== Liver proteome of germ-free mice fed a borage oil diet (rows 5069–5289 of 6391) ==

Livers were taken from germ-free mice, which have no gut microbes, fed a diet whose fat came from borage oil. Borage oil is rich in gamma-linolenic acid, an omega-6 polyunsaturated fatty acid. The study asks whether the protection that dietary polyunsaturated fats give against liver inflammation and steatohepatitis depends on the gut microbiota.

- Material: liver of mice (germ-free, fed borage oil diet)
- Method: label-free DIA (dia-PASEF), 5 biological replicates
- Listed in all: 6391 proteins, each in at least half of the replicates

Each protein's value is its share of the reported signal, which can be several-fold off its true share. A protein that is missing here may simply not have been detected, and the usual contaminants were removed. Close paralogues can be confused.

gene_name,accession,protein,amount (ppm),detected_in
Ythdf1,P59326,YTH domain-containing family protein 1,4.9,5/5
Dok2,O70469,Docking protein 2,4.9,5/5
Saraf,Q8R3Q0,Store-operated calcium entry-associated regulatory factor,4.9,5/5
Hgfac,Q9R098,Hepatocyte growth factor activator serine protease,4.9,5/5
Itgal,P24063,Integrin alpha-L,4.9,5/5
Osgepl1,Q6PEB4,"tRNA N6-adenosine threonylcarbamoyltransferase, mitochondrial",4.9,5/5
Igkv5-48,P01642,Immunoglobulin kappa variable 5-48,4.9,4/5
C2,P21180,Complement C2,4.9,5/5
Aqr,Q8CFQ3,RNA helicase aquarius,4.9,5/5
Cfap418,Q3UJP5,Cilia- and flagella-associated protein 418,4.9,5/5
Palm,Q9Z0P4,Paralemmin-1,4.9,4/5
Polr2m,Q6P6I6,DNA-directed RNA polymerase II subunit GRINL1A,4.9,5/5
Dhx8,A2A4P0,ATP-dependent RNA helicase DHX8,4.9,5/5
Gapvd1,Q6PAR5,GTPase-activating protein and VPS9 domain-containing protein 1,4.9,5/5
Mgat2,Q921V5,"Alpha-1,6-mannosyl-glycoprotein 2-beta-N-acetylglucosaminyltransferase",4.9,5/5
Klhl9,Q6ZPT1,Kelch-like protein 9,4.9,5/5
Gbp5,Q8CFB4,Guanylate-binding protein 5,4.9,5/5
Hyal2,O35632,Hyaluronidase-2,4.9,5/5
Pgs1,Q8BHF7,"CDP-diacylglycerol--glycerol-3-phosphate 3-phosphatidyltransferase, mitochondrial",4.9,5/5
Ogfod2,Q9CQ04,2-oxoglutarate and iron-dependent oxygenase domain-containing protein 2,4.9,5/5
App,P12023,Amyloid-beta precursor protein,4.8,5/5
Angel2,Q8K1C0,Protein angel homolog 2,4.8,5/5
Prpf18,Q8BM39,Pre-mRNA-splicing factor 18,4.8,5/5
Srbd1,Q497V5,S1 RNA-binding domain-containing protein 1,4.8,5/5
Oxld1,Q9CR10,Oxidoreductase-like domain-containing protein 1,4.8,5/5
Pom121,Q8K3Z9,Nuclear envelope pore membrane protein POM 121,4.8,5/5
Impa2,Q91UZ5,Inositol monophosphatase 2,4.8,5/5
Zbtb7b,Q64321,Zinc finger and BTB domain-containing protein 7B,4.8,5/5
Smad4,P97471,Mothers against decapentaplegic homolog 4,4.8,5/5
Steep1,Q8VDP2,STING ER exit protein,4.8,5/5
Tgfbrap1,Q3UR70,Transforming growth factor-beta receptor-associated protein 1,4.8,5/5
Rp2,Q9EPK2,Protein XRP2,4.8,4/5
Tsc2,Q61037,Tuberin,4.8,5/5
Thoc5,Q8BKT7,THO complex subunit 5 homolog,4.8,5/5
Repin1,Q5U4E2,DNA-binding protein REPIN1,4.8,5/5
Mfge8,P21956,Lactadherin,4.8,5/5
Mical1,Q8VDP3,[F-actin]-monooxygenase MICAL1,4.8,5/5
Mcm3ap,Q9WUU9,Germinal-center associated nuclear protein,4.8,5/5
Vcam1,P29533,Vascular cell adhesion protein 1,4.8,5/5
Grap,Q9CX99,GRB2-related adapter protein,4.8,4/5
Edc3,Q8K2D3,Enhancer of mRNA-decapping protein 3,4.8,5/5
Myef2,Q8C854,Myelin expression factor 2,4.8,5/5
Itpr1,P11881,"Inositol 1,4,5-trisphosphate-gated calcium channel ITPR1",4.8,5/5
Myof,Q69ZN7,Myoferlin,4.8,5/5
Rbm28,Q8CGC6,RNA-binding protein 28,4.8,5/5
Nrn1,Q8CFV4,Neuritin,4.8,5/5
Hspb1,P14602,Heat shock protein beta-1,4.8,5/5
Tbc1d22a,Q8R5A6,TBC1 domain family member 22A,4.8,5/5
Tmem135,Q9CYV5,Transmembrane protein 135,4.8,5/5
Saa1,P05366,Serum amyloid A-1 protein,4.8,4/5
Pou2f1,P25425,"POU domain, class 2, transcription factor 1",4.8,5/5
Brat1,Q8C3R1,Integrator complex assembly factor BRAT1,4.8,5/5
Ap4e1,Q80V94,AP-4 complex subunit epsilon-1,4.8,5/5
Sypl1,O09117,Synaptophysin-like protein 1,4.8,4/5
Ttc5,Q99LG4,Tetratricopeptide repeat protein 5,4.8,5/5
Med21,Q9CQ39,Mediator of RNA polymerase II transcription subunit 21,4.8,5/5
Dhx32,Q8BZS9,Putative pre-mRNA-splicing factor ATP-dependent RNA helicase DHX32,4.8,5/5
Snx30,Q8CE50,Sorting nexin-30,4.7,5/5
Rcbtb1,Q6NXM2,RCC1 and BTB domain-containing protein 1,4.7,5/5
Pla2g6,P97819,85/88 kDa calcium-independent phospholipase A2,4.7,5/5
Cyb5d2,Q5SSH8,Neuferricin,4.7,5/5
Usp45,Q8K387,Ubiquitin carboxyl-terminal hydrolase 45,4.7,5/5
Nudt22,Q9DD16,Uridine diphosphate glucose pyrophosphatase NUDT22,4.7,4/5
Cebpb,P28033,CCAAT/enhancer-binding protein beta,4.7,5/5
Dffa,O54786,DNA fragmentation factor subunit alpha,4.7,5/5
Atp7b,Q64446,Copper-transporting ATPase 2,4.7,5/5
Ap4b1,Q9WV76,AP-4 complex subunit beta-1,4.7,4/5
Lamb1,P02469,Laminin subunit beta-1,4.7,5/5
Sike1,Q9CPR7,Suppressor of IKBKE 1,4.7,5/5
Brms1l,Q3U1T3,Breast cancer metastasis-suppressor 1-like protein,4.7,3/5
Pdpr,Q7TSQ8,"Pyruvate dehydrogenase phosphatase regulatory subunit, mitochondrial",4.7,5/5
Notch1,Q01705,Neurogenic locus notch homolog protein 1,4.7,5/5
Znf148,Q61624,Zinc finger protein 148,4.7,5/5
Sin3a,Q60520,Paired amphipathic helix protein Sin3a,4.7,5/5
Atp5if1,O35143,"ATPase inhibitor, mitochondrial",4.7,5/5
Cd180,Q62192,CD180 antigen,4.7,4/5
Pak4,Q8BTW9,Serine/threonine-protein kinase PAK 4,4.7,5/5
Agap1,Q8BXK8,"Arf-GAP with GTPase, ANK repeat and PH domain-containing protein 1",4.7,5/5
Cyp51a1,Q8K0C4,Lanosterol 14-alpha demethylase,4.7,4/5
Vamp3,P63024,Vesicle-associated membrane protein 3,4.7,5/5
Utp23,Q9CX11,rRNA-processing protein UTP23 homolog,4.7,5/5
Ddx50,Q99MJ9,ATP-dependent RNA helicase DDX50,4.7,5/5
Birc2,Q62210,Baculoviral IAP repeat-containing protein 2,4.7,5/5
Adam10,O35598,Disintegrin and metalloproteinase domain-containing protein 10,4.7,5/5
Kctd21,Q3URF8,BTB/POZ domain-containing protein KCTD21,4.7,5/5
Gpsm2,Q8VDU0,G-protein-signaling modulator 2,4.7,4/5
Gatad2b,Q8VHR5,Transcriptional repressor p66-beta,4.7,5/5
Ddx54,Q8K4L0,ATP-dependent RNA helicase DDX54,4.7,5/5
Scamp1,Q8K021,Secretory carrier-associated membrane protein 1,4.7,5/5
Ric1,Q69ZJ7,Guanine nucleotide exchange factor subunit RIC1,4.7,5/5
Dock4,P59764,Dedicator of cytokinesis protein 4,4.7,5/5
Las1l,A2BE28,Ribosomal biogenesis protein LAS1L,4.7,5/5
Hck,P08103,Tyrosine-protein kinase HCK,4.7,5/5
Ciao3,Q7TMW6,Cytosolic iron-sulfur assembly component 3,4.7,5/5
Arhgap29,Q8CGF1,Rho GTPase-activating protein 29,4.7,5/5
Hps5,P59438,BLOC-2 complex member HPS5,4.7,5/5
Itga9,B8JK39,Integrin alpha-9,4.7,5/5
Hbp1,Q8R316,HMG box-containing protein 1,4.7,5/5
Tp53rkb,Q99PW4,EKC/KEOPS complex subunit Tp53rkb,4.7,5/5
Mbd1,Q9Z2E2,Methyl-CpG-binding domain protein 1,4.7,5/5
Lect2,O88803,Leukocyte cell-derived chemotaxin-2,4.7,5/5
Fbxo9,Q8BK06,F-box only protein 9,4.7,5/5
Mtmr12,Q80TA6,Myotubularin-related protein 12,4.7,5/5
Hdac10,Q6P3E7,Polyamine deacetylase HDAC10,4.7,5/5
Pals1,Q9JLB2,Protein PALS1,4.7,5/5
Slfn5,Q8CBA2,Schlafen family member 5,4.7,5/5
Nip7,Q9CXK8,60S ribosome subunit biogenesis protein NIP7 homolog,4.7,5/5
Thoc7,Q7TMY4,THO complex subunit 7 homolog,4.6,5/5
Wbp11,Q923D5,WW domain-binding protein 11,4.6,5/5
Mlx,O08609,Max-like protein X,4.6,5/5
Fam20a,Q8CID3,Pseudokinase FAM20A,4.6,5/5
Stag2,O35638,Cohesin subunit SA-2,4.6,5/5
Tyk2,Q9R117,Non-receptor tyrosine-protein kinase TYK2,4.6,5/5
Mmp19,Q9JHI0,Matrix metalloproteinase-19,4.6,3/5
Brd3,Q8K2F0,Bromodomain-containing protein 3,4.6,5/5
Ehmt1,Q5DW34,Histone-lysine N-methyltransferase EHMT1,4.6,5/5
Ncdn,Q9Z0E0,Neurochondrin,4.6,5/5
Robo1,O89026,Roundabout homolog 1,4.6,3/5
Hscb,Q8K3A0,Iron-sulfur cluster co-chaperone protein HscB,4.6,5/5
Emc9,Q9DB76,ER membrane protein complex subunit 9,4.6,4/5
Braf,P28028,Serine/threonine-protein kinase B-raf,4.6,5/5
Mars2,Q499X9,"Methionine--tRNA ligase, mitochondrial",4.6,5/5
Tut1,Q8R3F9,Speckle targeted PIP5K1A-regulated poly(A) polymerase,4.6,5/5
Phaf1,Q922R1,Phagosome assembly factor 1,4.6,5/5
Dennd1b,Q3U1T9,DENN domain-containing protein 1B,4.6,5/5
Akt1,P31750,RAC-alpha serine/threonine-protein kinase,4.6,5/5
Naa35,Q6PHQ8,"N-alpha-acetyltransferase 35, NatC auxiliary subunit",4.6,5/5
Saa4,P31532,Serum amyloid A-4 protein,4.6,4/5
Nbn,Q9R207,Nibrin,4.6,5/5
Ntaq1,Q80WB5,Protein N-terminal glutamine amidohydrolase,4.6,5/5
Heatr6,Q6P1G0,HEAT repeat-containing protein 6,4.6,5/5
Rnpc3,Q3UZ01,RNA-binding region-containing protein 3,4.6,5/5
Znf787,Q8BIF9,Zinc finger protein 787,4.6,5/5
Fbxw11,Q5SRY7,F-box/WD repeat-containing protein 11,4.6,5/5
Siglec1,Q62230,Sialoadhesin,4.6,4/5
Gnpat,P98192,Dihydroxyacetone phosphate acyltransferase,4.6,5/5
Abhd4,Q8VD66,(Lyso)-N-acylphosphatidylethanolamine lipase,4.6,5/5
Arhgef10l,A2AWP8,Rho guanine nucleotide exchange factor 10-like protein,4.6,5/5
Tex264,E9Q137,Testis-expressed protein 264 homolog,4.6,5/5
Gtpbp10,Q8K013,GTP-binding protein 10,4.6,5/5
Zbtb7a,O88939,Zinc finger and BTB domain-containing protein 7A,4.6,5/5
Kif3b,Q61771,Kinesin-like protein KIF3B,4.5,5/5
Esam,Q925F2,Endothelial cell-selective adhesion molecule,4.5,5/5
Llgl1,Q80Y17,Lethal(2) giant larvae protein homolog 1,4.5,5/5
Actr8,Q8R2S9,Actin-related protein 8,4.5,5/5
Adgre1,Q61549,Adhesion G protein-coupled receptor E1,4.5,4/5
Adgrl4,Q923X1,Adhesion G protein-coupled receptor L4,4.5,5/5
Dock6,Q8VDR9,Dedicator of cytokinesis protein 6,4.5,5/5
Gabpa,Q00422,GA-binding protein alpha chain,4.5,5/5
Nup107,Q8BH74,Nuclear pore complex protein Nup107,4.5,5/5
Pdcd11,Q6NS46,Protein RRP5 homolog,4.5,5/5
Ppih,Q9D868,Peptidyl-prolyl cis-trans isomerase H,4.5,5/5
Fbxl4,Q8BH70,F-box/LRR-repeat protein 4,4.5,5/5
Dmap1,Q9JI44,DNA methyltransferase 1-associated protein 1,4.5,5/5
Ghitm,Q91VC9,Growth hormone-inducible transmembrane protein,4.5,4/5
Exog,Q8C163,"Nuclease EXOG, mitochondrial",4.5,5/5
Tdrkh,Q80VL1,Tudor and KH domain-containing protein,4.5,5/5
Letmd1,Q924L1,LETM1 domain-containing protein 1,4.5,5/5
Pes1,Q9EQ61,Pescadillo homolog,4.5,5/5
Mtmr2,Q9Z2D1,"Phosphatidylinositol-3,5-bisphosphate 3-phosphatase MTMR2",4.5,5/5
Gata4,Q08369,Transcription factor GATA-4,4.5,5/5
Chd1,P40201,Chromodomain-helicase-DNA-binding protein 1,4.5,5/5
Dok1,P97465,Docking protein 1,4.5,5/5
Rbm15b,Q6PHZ5,Putative RNA-binding protein 15B,4.5,5/5
Slc4a1,P04919,Band 3 anion transport protein,4.5,5/5
Septin6,Q9R1T4,Septin-6,4.5,5/5
Niban2,Q8R1F1,Protein Niban 2,4.4,5/5
Elp2,Q91WG4,Elongator complex protein 2,4.4,5/5
Supt20h,Q7TT00,Transcription factor SPT20 homolog,4.4,4/5
Plcd1,Q8R3B1,"1-phosphatidylinositol 4,5-bisphosphate phosphodiesterase delta-1",4.4,5/5
Fen1,P39749,Flap endonuclease 1,4.4,5/5
Lrrc41,Q8K1C9,Leucine-rich repeat-containing protein 41,4.4,5/5
Rdh10,Q8VCH7,Retinol dehydrogenase 10,4.4,5/5
Arl6,O88848,ADP-ribosylation factor-like protein 6,4.4,5/5
Cdc37l1,Q9CZP7,Hsp90 co-chaperone Cdc37-like 1,4.4,5/5
Mboat7,Q8CHK3,Membrane-bound acylglycerophosphatidylinositol O-acyltransferase MBOAT7,4.4,5/5
Slc12a9,Q99MR3,Solute carrier family 12 member 9,4.4,5/5
Rapgef2,Q8CHG7,Rap guanine nucleotide exchange factor 2,4.4,5/5
Fam185a,Q7TPD2,Protein FAM185A,4.4,5/5
Pxdn,Q3UQ28,Peroxidasin homolog,4.4,5/5
Map3k4,O08648,Mitogen-activated protein kinase kinase kinase 4,4.4,5/5
Zmat2,Q9CPW7,Zinc finger matrin-type protein 2,4.4,5/5
Gemin5,Q8BX17,Gem-associated protein 5,4.4,5/5
COA4,Q8BT51,"Cytochrome c oxidase assembly factor 4 homolog, mitochondrial",4.4,5/5
Dock7,Q8R1A4,Dedicator of cytokinesis protein 7,4.4,5/5
Tmem70,Q921N7,"Transmembrane protein 70, mitochondrial",4.4,5/5
Eloa,Q8CB77,Elongin-A,4.4,5/5
Foxk1,P42128,Forkhead box protein K1,4.4,5/5
Yy1,Q00899,Transcriptional repressor protein YY1,4.4,5/5
Gps2,Q921N8,G protein pathway suppressor 2,4.4,4/5
Nolc1,E9Q5C9,Nucleolar and coiled-body phosphoprotein 1,4.4,5/5
Mpeg1,A1L314,Macrophage-expressed gene 1 protein,4.4,5/5
Mb,P04247,Myoglobin,4.4,5/5
Dda1,Q9D9Z5,DET1- and DDB1-associated protein 1,4.4,5/5
Shq1,Q7TMX5,Protein SHQ1 homolog,4.4,5/5
Micall1,Q8BGT6,MICAL-like protein 1,4.4,5/5
Mtfr1,Q99MB2,Mitochondrial fission regulator 1,4.4,5/5
Pole4,Q9CQ36,DNA polymerase epsilon subunit 4,4.4,5/5
Crppa,Q5RJG7,D-ribitol-5-phosphate cytidylyltransferase,4.4,5/5
Galc,P54818,Galactocerebrosidase,4.4,5/5
Adcy9,P51830,Adenylate cyclase type 9,4.4,5/5
Rel,P15307,Proto-oncogene c-Rel,4.4,5/5
Ddx59,Q9DBN9,Probable ATP-dependent RNA helicase DDX59,4.4,5/5
Rbbp6,P97868,E3 ubiquitin-protein ligase RBBP6,4.4,5/5
P01843,P01843,Ig lambda-1 chain C region,4.4,5/5
Cdc23,Q8BGZ4,Cell division cycle protein 23 homolog,4.3,5/5
Tcaf2,Q921K8,TRPM8 channel-associated factor 2,4.3,3/5
Gpat4,Q8K2C8,Glycerol-3-phosphate acyltransferase 4,4.3,5/5
Lnx2,Q91XL2,Ligand of Numb protein X 2,4.3,5/5
Herc6,F2Z461,E3 ISG15--protein ligase Herc6,4.3,3/5
Ints12,Q9D168,Integrator complex subunit 12,4.3,5/5
Gtf3c2,Q8BL74,General transcription factor 3C polypeptide 2,4.3,5/5
Rint1,Q8BZ36,RAD50-interacting protein 1,4.3,5/5
Rnf7,Q9WTZ1,RING-box protein 2,4.3,5/5
Ppp6r2,Q8R3Q2,Serine/threonine-protein phosphatase 6 regulatory subunit 2,4.3,5/5
Heatr5b,Q8C547,HEAT repeat-containing protein 5B,4.3,5/5
Nelfcd,Q922L6,Negative elongation factor D,4.3,5/5
Mad1l1,Q9WTX8,Mitotic spindle assembly checkpoint protein MAD1,4.3,5/5
Rpain,Q9CWY9,RPA-interacting protein,4.3,5/5
Ripor1,Q68FE6,Rho family-interacting cell polarization regulator 1,4.3,5/5
Cdk7,Q03147,Cyclin-dependent kinase 7,4.3,3/5